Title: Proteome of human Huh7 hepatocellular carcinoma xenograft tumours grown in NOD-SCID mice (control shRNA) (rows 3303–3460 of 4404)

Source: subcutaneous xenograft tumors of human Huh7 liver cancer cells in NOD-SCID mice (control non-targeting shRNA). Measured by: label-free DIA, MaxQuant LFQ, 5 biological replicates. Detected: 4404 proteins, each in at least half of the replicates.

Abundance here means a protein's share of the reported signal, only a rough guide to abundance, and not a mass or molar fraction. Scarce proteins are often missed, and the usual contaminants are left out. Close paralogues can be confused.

{"rank": 3303, "symbol": "VPS45", "protein": "Vacuolar protein sorting-associated protein 45", "amount (ppm)": 25}
{"rank": 3304, "symbol": "MTHFS", "protein": "5-formyltetrahydrofolate cyclo-ligase", "amount (ppm)": 25}
{"rank": 3305, "symbol": "WDR4", "protein": "tRNA (guanine-N(7)-)-methyltransferase non-catalytic subunit WDR4", "amount (ppm)": 25}
{"rank": 3306, "symbol": "PACSIN3", "protein": "Protein kinase C and casein kinase substrate in neurons protein 3", "amount (ppm)": 25}
{"rank": 3307, "symbol": "EXOC5", "protein": "Exocyst complex component 5", "amount (ppm)": 25}
{"rank": 3308, "symbol": "ERCC6L", "protein": "DNA excision repair protein ERCC-6-like", "amount (ppm)": 25}
{"rank": 3309, "symbol": "RCL1", "protein": "RNA 3'-terminal phosphate cyclase-like protein", "amount (ppm)": 25}
{"rank": 3310, "symbol": "SLC5A6", "protein": "Sodium-dependent multivitamin transporter", "amount (ppm)": 25}
{"rank": 3311, "symbol": "TMEM214", "protein": "Transmembrane protein 214", "amount (ppm)": 25}
{"rank": 3312, "symbol": "AARSD1", "protein": "Alanyl-tRNA editing protein Aarsd1", "amount (ppm)": 25}
{"rank": 3313, "symbol": "PIP4K2A", "protein": "Phosphatidylinositol 5-phosphate 4-kinase type-2 alpha", "amount (ppm)": 25}
{"rank": 3314, "symbol": "ZNF598", "protein": "E3 ubiquitin-protein ligase ZNF598", "amount (ppm)": 25}
{"rank": 3315, "symbol": "FKBP11", "protein": "Peptidyl-prolyl cis-trans isomerase FKBP11", "amount (ppm)": 24}
{"rank": 3316, "symbol": "BICD2", "protein": "Protein bicaudal D homolog 2", "amount (ppm)": 24}
{"rank": 3317, "symbol": "RTF1", "protein": "RNA polymerase-associated protein RTF1 homolog", "amount (ppm)": 24}
{"rank": 3318, "symbol": "ERI3", "protein": "ERI1 exoribonuclease 3", "amount (ppm)": 24}
{"rank": 3319, "symbol": "TBC1D9B", "protein": "TBC1 domain family member 9B", "amount (ppm)": 24}
{"rank": 3320, "symbol": "PANK4", "protein": "4'-phosphopantetheine phosphatase", "amount (ppm)": 24}
{"rank": 3321, "symbol": "APOOL", "protein": "MICOS complex subunit MIC27", "amount (ppm)": 24}
{"rank": 3322, "symbol": "WAPL", "protein": "Wings apart-like protein homolog", "amount (ppm)": 24}
{"rank": 3323, "symbol": "PRKCI", "protein": "Protein kinase C iota type", "amount (ppm)": 24}
{"rank": 3324, "symbol": "ARIH2", "protein": "E3 ubiquitin-protein ligase ARIH2", "amount (ppm)": 24}
{"rank": 3325, "symbol": "WDR74", "protein": "WD repeat-containing protein 74", "amount (ppm)": 24}
{"rank": 3326, "symbol": "MECR", "protein": "Enoyl-[acyl-carrier-protein] reductase, mitochondrial", "amount (ppm)": 24}
{"rank": 3327, "symbol": "RRAGC", "protein": "Ras-related GTP-binding protein C", "amount (ppm)": 24}
{"rank": 3328, "symbol": "POLR1E", "protein": "DNA-directed RNA polymerase I subunit RPA49", "amount (ppm)": 24}
{"rank": 3329, "symbol": "STRN3", "protein": "Striatin-3", "amount (ppm)": 24}
{"rank": 3330, "symbol": "TAB1", "protein": "TGF-beta-activated kinase 1 and MAP3K7-binding protein 1", "amount (ppm)": 24}
{"rank": 3331, "symbol": "SIRT5", "protein": "NAD-dependent protein deacylase sirtuin-5, mitochondrial", "amount (ppm)": 24}
{"rank": 3332, "symbol": "GGA2", "protein": "ADP-ribosylation factor-binding protein GGA2", "amount (ppm)": 24}
{"rank": 3333, "symbol": "NTHL1", "protein": "Endonuclease III-like protein 1", "amount (ppm)": 24}
{"rank": 3334, "symbol": "MCCC1", "protein": "Methylcrotonoyl-CoA carboxylase subunit alpha, mitochondrial", "amount (ppm)": 24}
{"rank": 3335, "symbol": "MAD1L1", "protein": "Mitotic spindle assembly checkpoint protein MAD1", "amount (ppm)": 24}
{"rank": 3336, "symbol": "ISY1", "protein": "Pre-mRNA-splicing factor ISY1 homolog", "amount (ppm)": 24}
{"rank": 3337, "symbol": "LEMD3", "protein": "Inner nuclear membrane protein Man1", "amount (ppm)": 24}
{"rank": 3338, "symbol": "RBPJ", "protein": "Recombining binding protein suppressor of hairless", "amount (ppm)": 24}
{"rank": 3339, "symbol": "STK24", "protein": "Serine/threonine-protein kinase 24", "amount (ppm)": 24}
{"rank": 3340, "symbol": "ANLN", "protein": "Anillin", "amount (ppm)": 24}
{"rank": 3341, "symbol": "MVK", "protein": "Mevalonate kinase", "amount (ppm)": 24}
{"rank": 3342, "symbol": "XPC", "protein": "DNA repair protein complementing XP-C cells", "amount (ppm)": 24}
{"rank": 3343, "symbol": "GPALPP1", "protein": "GPALPP motifs-containing protein 1", "amount (ppm)": 24}
{"rank": 3344, "symbol": "PHF3", "protein": "PHD finger protein 3", "amount (ppm)": 24}
{"rank": 3345, "symbol": "CETN3", "protein": "Centrin-3", "amount (ppm)": 24}
{"rank": 3346, "symbol": "VWA5A", "protein": "von Willebrand factor A domain-containing protein 5A", "amount (ppm)": 24}
{"rank": 3347, "symbol": "GALE", "protein": "UDP-glucose 4-epimerase", "amount (ppm)": 24}
{"rank": 3348, "symbol": "LLPH", "protein": "Protein LLP homolog", "amount (ppm)": 24}
{"rank": 3349, "symbol": "WIPF1", "protein": "WAS/WASL-interacting protein family member 1", "amount (ppm)": 24}
{"rank": 3350, "symbol": "AURKB", "protein": "Aurora kinase B", "amount (ppm)": 24}
{"rank": 3351, "symbol": "ABCC4", "protein": "ATP-binding cassette sub-family C member 4", "amount (ppm)": 24}
{"rank": 3352, "symbol": "GNE", "protein": "Bifunctional UDP-N-acetylglucosamine 2-epimerase/N-acetylmannosamine kinase", "amount (ppm)": 24}
{"rank": 3353, "symbol": "MFN2", "protein": "Mitofusin-2", "amount (ppm)": 24}
{"rank": 3354, "symbol": "AK6", "protein": "Adenylate kinase isoenzyme 6", "amount (ppm)": 24}
{"rank": 3355, "symbol": "STX8", "protein": "Syntaxin-8", "amount (ppm)": 24}
{"rank": 3356, "symbol": "MPDZ", "protein": "Multiple PDZ domain protein", "amount (ppm)": 24}
{"rank": 3357, "symbol": "YIPF6", "protein": "Protein YIPF6", "amount (ppm)": 24}
{"rank": 3358, "symbol": "LYRM4", "protein": "LYR motif-containing protein 4", "amount (ppm)": 24}
{"rank": 3359, "symbol": "SLC4A2", "protein": "Anion exchange protein 2", "amount (ppm)": 24}
{"rank": 3360, "symbol": "CDKN2AIPNL", "protein": "CDKN2AIP N-terminal-like protein", "amount (ppm)": 24}
{"rank": 3361, "symbol": "SUGP2", "protein": "SURP and G-patch domain-containing protein 2", "amount (ppm)": 24}
{"rank": 3362, "symbol": "LANCL2", "protein": "LanC-like protein 2", "amount (ppm)": 24}
{"rank": 3363, "symbol": "MRPS30", "protein": "Large ribosomal subunit protein mL65", "amount (ppm)": 24}
{"rank": 3364, "symbol": "TCF25", "protein": "Ribosome quality control complex subunit TCF25", "amount (ppm)": 24}
{"rank": 3365, "symbol": "PAK1", "protein": "Serine/threonine-protein kinase PAK 1", "amount (ppm)": 24}
{"rank": 3366, "symbol": "ADNP", "protein": "Activity-dependent neuroprotector homeobox protein", "amount (ppm)": 24}
{"rank": 3367, "symbol": "ADO", "protein": "2-aminoethanethiol dioxygenase", "amount (ppm)": 24}
{"rank": 3368, "symbol": "WASL", "protein": "Actin nucleation-promoting factor WASL", "amount (ppm)": 24}
{"rank": 3369, "symbol": "CDC26", "protein": "Anaphase-promoting complex subunit CDC26", "amount (ppm)": 24}
{"rank": 3370, "symbol": "AMPD2", "protein": "AMP deaminase 2", "amount (ppm)": 24}
{"rank": 3371, "symbol": "ATG4B", "protein": "Cysteine protease ATG4B", "amount (ppm)": 24}
{"rank": 3372, "symbol": "BSDC1", "protein": "BSD domain-containing protein 1", "amount (ppm)": 24}
{"rank": 3373, "symbol": "LGALSL", "protein": "Galectin-related protein", "amount (ppm)": 24}
{"rank": 3374, "symbol": "PLCB3", "protein": "1-phosphatidylinositol 4,5-bisphosphate phosphodiesterase beta-3", "amount (ppm)": 24}
{"rank": 3375, "symbol": "BIRC6", "protein": "Dual E2 ubiquitin-conjugating enzyme/E3 ubiquitin-protein ligase BIRC6", "amount (ppm)": 24}
{"rank": 3376, "symbol": "MED14", "protein": "Mediator of RNA polymerase II transcription subunit 14", "amount (ppm)": 24}
{"rank": 3377, "symbol": "CLYBL", "protein": "Citramalyl-CoA lyase, mitochondrial", "amount (ppm)": 24}
{"rank": 3378, "symbol": "AHCTF1", "protein": "Protein ELYS", "amount (ppm)": 24}
{"rank": 3379, "symbol": "DPCD", "protein": "Protein DPCD", "amount (ppm)": 24}
{"rank": 3380, "symbol": "DCAF16", "protein": "DDB1- and CUL4-associated factor 16", "amount (ppm)": 24}
{"rank": 3381, "symbol": "NR2F2", "protein": "COUP transcription factor 2", "amount (ppm)": 23}
{"rank": 3382, "symbol": "ADGRL2", "protein": "Adhesion G protein-coupled receptor L2", "amount (ppm)": 23}
{"rank": 3383, "symbol": "NCBP3", "protein": "Nuclear cap-binding protein subunit 3", "amount (ppm)": 23}
{"rank": 3384, "symbol": "CCDC22", "protein": "Coiled-coil domain-containing protein 22", "amount (ppm)": 23}
{"rank": 3385, "symbol": "WDFY1", "protein": "WD repeat and FYVE domain-containing protein 1", "amount (ppm)": 23}
{"rank": 3386, "symbol": "IFT81", "protein": "Intraflagellar transport protein 81 homolog", "amount (ppm)": 23}
{"rank": 3387, "symbol": "STK4", "protein": "Serine/threonine-protein kinase 4", "amount (ppm)": 23}
{"rank": 3388, "symbol": "HOOK3", "protein": "Protein Hook homolog 3", "amount (ppm)": 23}
{"rank": 3389, "symbol": "TRIM65", "protein": "E3 ubiquitin-protein ligase TRIM65", "amount (ppm)": 23}
{"rank": 3390, "symbol": "ANAPC1", "protein": "Anaphase-promoting complex subunit 1", "amount (ppm)": 23}
{"rank": 3391, "symbol": "MRPS24", "protein": "Small ribosomal subunit protein uS3m", "amount (ppm)": 23}
{"rank": 3392, "symbol": "ASPSCR1", "protein": "Tether containing UBX domain for GLUT4", "amount (ppm)": 23}
{"rank": 3393, "symbol": "NAA25", "protein": "N-alpha-acetyltransferase 25, NatB auxiliary subunit", "amount (ppm)": 23}
{"rank": 3394, "symbol": "TMX3", "protein": "Protein disulfide-isomerase TMX3", "amount (ppm)": 23}
{"rank": 3395, "symbol": "SULT1A4/SULT1A3", "protein": "Sulfotransferase 1A4", "amount (ppm)": 23}
{"rank": 3396, "symbol": "EPS15", "protein": "Epidermal growth factor receptor substrate 15", "amount (ppm)": 23}
{"rank": 3397, "symbol": "NUBPL", "protein": "Iron-sulfur cluster transfer protein NUBPL", "amount (ppm)": 23}
{"rank": 3398, "symbol": "EXOC8", "protein": "Exocyst complex component 8", "amount (ppm)": 23}
{"rank": 3399, "symbol": "ABCC1", "protein": "Multidrug resistance-associated protein 1", "amount (ppm)": 23}
{"rank": 3400, "symbol": "PATL1", "protein": "Protein PAT1 homolog 1", "amount (ppm)": 23}
{"rank": 3401, "symbol": "GUSB", "protein": "Beta-glucuronidase", "amount (ppm)": 23}
{"rank": 3402, "symbol": "SLC29A1", "protein": "Equilibrative nucleoside transporter 1", "amount (ppm)": 23}
{"rank": 3403, "symbol": "PXN", "protein": "Paxillin", "amount (ppm)": 23}
{"rank": 3404, "symbol": "CALCOCO2", "protein": "Calcium-binding and coiled-coil domain-containing protein 2", "amount (ppm)": 23}
{"rank": 3405, "symbol": "TPRKB", "protein": "EKC/KEOPS complex subunit TPRKB", "amount (ppm)": 23}
{"rank": 3406, "symbol": "ABHD12", "protein": "Lysophosphatidylserine lipase ABHD12", "amount (ppm)": 23}
{"rank": 3407, "symbol": "ADAM9", "protein": "Disintegrin and metalloproteinase domain-containing protein 9", "amount (ppm)": 23}
{"rank": 3408, "symbol": "ANKS1A", "protein": "Ankyrin repeat and SAM domain-containing protein 1A", "amount (ppm)": 23}
{"rank": 3409, "symbol": "CHD1", "protein": "Chromodomain-helicase-DNA-binding protein 1", "amount (ppm)": 23}
{"rank": 3410, "symbol": "RBM33", "protein": "RNA-binding protein 33", "amount (ppm)": 23}
{"rank": 3411, "symbol": "CAP2", "protein": "Adenylyl cyclase-associated protein 2", "amount (ppm)": 23}
{"rank": 3412, "symbol": "GATB", "protein": "Glutamyl-tRNA(Gln) amidotransferase subunit B, mitochondrial", "amount (ppm)": 23}
{"rank": 3413, "symbol": "LSM14B", "protein": "Protein LSM14 homolog B", "amount (ppm)": 23}
{"rank": 3414, "symbol": "RNF213", "protein": "E3 ubiquitin-protein ligase RNF213", "amount (ppm)": 23}
{"rank": 3415, "symbol": "CKMT2", "protein": "Creatine kinase S-type, mitochondrial", "amount (ppm)": 23}
{"rank": 3416, "symbol": "ELOA", "protein": "Elongin-A", "amount (ppm)": 23}
{"rank": 3417, "symbol": "PJA2", "protein": "E3 ubiquitin-protein ligase Praja-2", "amount (ppm)": 23}
{"rank": 3418, "symbol": "PPWD1", "protein": "Peptidylprolyl isomerase domain and WD repeat-containing protein 1", "amount (ppm)": 23}
{"rank": 3419, "symbol": "SELENOO", "protein": "Protein adenylyltransferase SelO, mitochondrial", "amount (ppm)": 23}
{"rank": 3420, "symbol": "POLRMT", "protein": "DNA-directed RNA polymerase, mitochondrial", "amount (ppm)": 23}
{"rank": 3421, "symbol": "WDR48", "protein": "WD repeat-containing protein 48", "amount (ppm)": 23}
{"rank": 3422, "symbol": "HCLS1", "protein": "Hematopoietic lineage cell-specific protein", "amount (ppm)": 23}
{"rank": 3423, "symbol": "TAMM41", "protein": "Phosphatidate cytidylyltransferase, mitochondrial", "amount (ppm)": 23}
{"rank": 3424, "symbol": "TLE1", "protein": "Transducin-like enhancer protein 1", "amount (ppm)": 23}
{"rank": 3425, "symbol": "SMARCAD1", "protein": "SWI/SNF-related matrix-associated actin-dependent regulator of chromatin subfamily A containing DEAD/H box 1", "amount (ppm)": 23}
{"rank": 3426, "symbol": "CEP43", "protein": "Centrosomal protein 43", "amount (ppm)": 23}
{"rank": 3427, "symbol": "WDR41", "protein": "WD repeat-containing protein 41", "amount (ppm)": 23}
{"rank": 3428, "symbol": "CFAP36", "protein": "Cilia- and flagella-associated protein 36", "amount (ppm)": 23}
{"rank": 3429, "symbol": "SLX9", "protein": "Ribosome biogenesis protein SLX9 homolog", "amount (ppm)": 23}
{"rank": 3430, "symbol": "TCEAL1", "protein": "Transcription elongation factor A protein-like 1", "amount (ppm)": 23}
{"rank": 3431, "symbol": "STX18", "protein": "Syntaxin-18", "amount (ppm)": 23}
{"rank": 3432, "symbol": "NCAPH2", "protein": "Condensin-2 complex subunit H2", "amount (ppm)": 23}
{"rank": 3433, "symbol": "LCLAT1", "protein": "Lysocardiolipin acyltransferase 1", "amount (ppm)": 23}
{"rank": 3434, "symbol": "SLC30A7", "protein": "Zinc transporter 7", "amount (ppm)": 23}
{"rank": 3435, "symbol": "RPS6KA1", "protein": "Ribosomal protein S6 kinase alpha-1", "amount (ppm)": 23}
{"rank": 3436, "symbol": "PIGS", "protein": "GPI-anchor transamidase component PIGS", "amount (ppm)": 23}
{"rank": 3437, "symbol": "SYNPO2", "protein": "Synaptopodin-2", "amount (ppm)": 23}
{"rank": 3438, "symbol": "PTPN6", "protein": "Tyrosine-protein phosphatase non-receptor type 6", "amount (ppm)": 22}
{"rank": 3439, "symbol": "STX3", "protein": "Syntaxin-3", "amount (ppm)": 22}
{"rank": 3440, "symbol": "LPP", "protein": "Lipoma-preferred partner", "amount (ppm)": 22}
{"rank": 3441, "symbol": "GOLPH3L", "protein": "Golgi phosphoprotein 3-like", "amount (ppm)": 22}
{"rank": 3442, "symbol": "BOD1", "protein": "Biorientation of chromosomes in cell division protein 1", "amount (ppm)": 22}
{"rank": 3443, "symbol": "RPP25", "protein": "Ribonuclease P protein subunit p25", "amount (ppm)": 22}
{"rank": 3444, "symbol": "PREPL", "protein": "Prolyl endopeptidase-like", "amount (ppm)": 22}
{"rank": 3445, "symbol": "EXOC3", "protein": "Exocyst complex component 3", "amount (ppm)": 22}
{"rank": 3446, "symbol": "GBA1", "protein": "Lysosomal acid glucosylceramidase", "amount (ppm)": 22}
{"rank": 3447, "symbol": "GATC", "protein": "Glutamyl-tRNA(Gln) amidotransferase subunit C, mitochondrial", "amount (ppm)": 22}
{"rank": 3448, "symbol": "SUN1", "protein": "SUN domain-containing protein 1", "amount (ppm)": 22}
{"rank": 3449, "symbol": "HDHD3", "protein": "Haloacid dehalogenase-like hydrolase domain-containing protein 3", "amount (ppm)": 22}
{"rank": 3450, "symbol": "PCF11", "protein": "Pre-mRNA cleavage complex 2 protein Pcf11", "amount (ppm)": 22}
{"rank": 3451, "symbol": "MYO1D", "protein": "Unconventional myosin-Id", "amount (ppm)": 22}
{"rank": 3452, "symbol": "LEMD2", "protein": "LEM domain-containing protein 2", "amount (ppm)": 22}
{"rank": 3453, "symbol": "CNOT11", "protein": "CCR4-NOT transcription complex subunit 11", "amount (ppm)": 22}
{"rank": 3454, "symbol": "DHTKD1", "protein": "2-oxoadipate dehydrogenase complex component E1", "amount (ppm)": 22}
{"rank": 3455, "symbol": "IMP3", "protein": "U3 small nucleolar ribonucleoprotein protein IMP3", "amount (ppm)": 22}
{"rank": 3456, "symbol": "GCFC2", "protein": "Intron Large complex component GCFC2", "amount (ppm)": 22}
{"rank": 3457, "symbol": "VTI1B", "protein": "Vesicle transport through interaction with t-SNAREs homolog 1B", "amount (ppm)": 22}
{"rank": 3458, "symbol": "UBR5", "protein": "E3 ubiquitin-protein ligase UBR5", "amount (ppm)": 22}
{"rank": 3459, "symbol": "IKBKG", "protein": "NF-kappa-B essential modulator", "amount (ppm)": 22}
{"rank": 3460, "symbol": "USP48", "protein": "Ubiquitin carboxyl-terminal hydrolase 48", "amount (ppm)": 22}